Kryptolebias marmoratus XP_017288315.1, hemopexin-like

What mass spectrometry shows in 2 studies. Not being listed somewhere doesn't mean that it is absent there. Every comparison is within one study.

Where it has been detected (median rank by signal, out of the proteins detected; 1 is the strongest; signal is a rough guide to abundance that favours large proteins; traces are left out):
- gonad; no. 140 of 370 (1 study)
- forebrain; no. 290 of 1200 (1 study)
- brain; no. 320 of 810 (1 study)